## POL2 (DNA polymerase epsilon catalytic subunit A), Saccharomyces cerevisiae

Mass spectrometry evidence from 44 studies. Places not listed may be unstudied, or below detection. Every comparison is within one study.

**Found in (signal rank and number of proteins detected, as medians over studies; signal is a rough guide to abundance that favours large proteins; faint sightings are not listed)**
* cultured cells	rank 1700 of 3800 (35 studies, middle half 1100 to 2200)
* meiotic cells	rank 1600 of 2600 (1 study)

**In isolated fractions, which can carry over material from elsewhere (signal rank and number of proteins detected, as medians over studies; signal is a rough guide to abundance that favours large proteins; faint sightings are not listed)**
* cultured cells, nucleus	rank 280 of 3400 (1 study)
* cultured cells, chromatin	rank 450 of 4300 (2 studies, 180 to 720)
* cultured cells, carbonate-washed membranes	rank 600 of 2900 (1 study)
* cultured cells, 24,000 g pellet	rank 740 of 3400 (1 study)
* cultured cells, crude membranes	rank 790 of 3500 (1 study)
* cultured cells, 12,000 g pellet	rank 890 of 3600 (1 study)
* cultured cells, insoluble fraction	rank 860 of 3300 (1 study)
* cultured cells, 78,000 g pellet	rank 820 of 2800 (1 study)

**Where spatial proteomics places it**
* nucleus	yeast cells

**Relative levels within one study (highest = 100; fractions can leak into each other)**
* fractions of cultured cells: carbonate-washed membranes 100, crude membranes 72, whole 71, ER membranes, Rtn1 immunoisolation 42
* fractions of cultured cells: 24,000 g pellet 100, 12,000 g pellet 91, 6,000 g pellet 69, 78,000 g pellet 68, down to cytosol 6

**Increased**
* 2 h recovery vs YPE growth, wild type — Saccharomyces cerevisiae cells — 2x (n=3)

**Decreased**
* tunicamycin (4 h) vs untreated — wild-type Saccharomyces cerevisiae cells grown in SCD medium — 2x (n=4)
* ethanol vs glucose as carbon source, wild type — Saccharomyces cerevisiae cells — 1.8x (n=4)

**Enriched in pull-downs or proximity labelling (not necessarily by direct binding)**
* telomeric DNA bait vs control DNA bait pull-down — pull-downs with DNA baits from soluble protein extracts of wild-type Saccharomyces cerevisiae cells — 4.7x (n=4)
* Pab1-TAP pull-down vs total extract — TAP-tag purifications from Saccharomyces cerevisiae cells vs total protein extract of Saccharomyces cerevisiae cells — 12x (n=3)
* GFP-Psf2 pull-down vs untagged control, S phase — anti-GFP pull-downs from Saccharomyces cerevisiae cells — 760x (n=3)
* GFP-Psf2 pull-down vs untagged control, hydroxyurea-arrested S phase — anti-GFP pull-downs from Saccharomyces cerevisiae cells — 340x (n=3)